== Uncharacterized protein YpuA (ypuA), Bacillus subtilis ==

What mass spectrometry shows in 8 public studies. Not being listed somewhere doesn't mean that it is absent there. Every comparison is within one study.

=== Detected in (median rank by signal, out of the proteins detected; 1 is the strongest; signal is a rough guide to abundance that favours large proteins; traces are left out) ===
- cultured cells  no. 560 of 1700 (6 studies, 420 to 800)
- spores and germinating cells  no. 610 of 1500 (1 study)
- pellicle biofilm  no. 1100 of 2500 (1 study)

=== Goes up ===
- Bacillus subtilis PY79 wild-type cells | 3% ethanol (60 min) vs untreated | 2.2x (n=3)
- Bacillus subtilis PY79 cells with clean deletion of rsbRA-rsbS and all other stressosome components | 3% ethanol (60 min) vs untreated, in stressosome deletion strain | 2.6x (n=3)
- Bacillus subtilis PY79 cells with stop codons in rsbRA and rsbS and deletion of other stressosome components | 3% ethanol (60 min) vs untreated, in rsbRA/rsbS stop-codon strain | 3.5x (n=3)

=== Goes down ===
- Bacillus subtilis 168 cells grown in LB | transition phase vs late exponential phase, wild type | 1.6x (n=4)
- Bacillus subtilis 168 cells grown in LB | transition phase vs late exponential phase, ymcA deletion | 1.8x (n=4)